== Os04g0270100 (Os04g0270100 protein), Oryza sativa ==

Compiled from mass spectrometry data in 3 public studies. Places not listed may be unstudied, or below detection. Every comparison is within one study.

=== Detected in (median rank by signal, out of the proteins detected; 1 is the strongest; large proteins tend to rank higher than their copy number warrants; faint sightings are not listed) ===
* seed [no. 390 of 6000 (1 study)]
* seedling [no. 640 of 4200 (1 study)]
* shoot (Oryza sativa with Rhizoctonia solani) [no. 710 of 4300 (1 study)]
* shoot [no. 740 of 4300 (1 study)]

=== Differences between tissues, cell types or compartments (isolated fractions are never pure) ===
* seed vs leaf [Oryza sativa]: 1.9x higher (n=3)